Brinp2 BMP/retinoic acid-inducible neural-specific protein 2, Mus musculus [Q6DFY8]

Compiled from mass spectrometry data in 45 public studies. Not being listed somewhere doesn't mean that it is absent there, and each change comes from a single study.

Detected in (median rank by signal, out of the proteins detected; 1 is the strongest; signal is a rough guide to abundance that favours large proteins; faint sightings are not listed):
hippocampal neurons: no. 1800 of 8000 (1 study)
primary neurons: no. 3300 of 9200 (1 study)
cerebral cortex: no. 3200 of 6800 (6 studies, 2500 to 4900)
hippocampus: no. 3000 of 6000 (8 studies, middle half 2900 to 3000)
cortical neurons: no. 3100 of 5900 (2 studies, 1900 to 4200)
nucleus accumbens: no. 3100 of 5400 (1 study)
prefrontal cortex: no. 3500 of 6300 (2 studies, 3400 to 3600)
brain: no. 3500 of 6100 (17 studies, middle half 2800 to 4600)
hypothalamus: no. 3900 of 6300 (3 studies, 3700 to 4700)
thalamus: no. 4600 of 8800 (1 study)
striatum: no. 4700 of 7800 (3 studies, 4500 to 4900)

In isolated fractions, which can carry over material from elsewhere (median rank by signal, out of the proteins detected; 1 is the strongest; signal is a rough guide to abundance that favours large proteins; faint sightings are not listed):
primary hepatocytes, culture medium: no. 640 of 2900 (1 study)
cerebral cortex, synaptoneurosomes: no. 2500 of 8600 (1 study)

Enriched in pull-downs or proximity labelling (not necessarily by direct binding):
anti-IgLON5 antibody-induced IgLON5 cluster proximity labeling vs control IgG labeling [primary hippocampal neurons from wild-type neonatal mice cultured to DIV12, biotinylated by antibody-guided proximity labeling]: 28-fold (n=4)

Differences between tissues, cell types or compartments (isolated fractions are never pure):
kidney vs brain [Mus musculus]: 3.6-fold lower (n=2)
liver vs brain [Mus musculus]: 3.2-fold lower (n=2)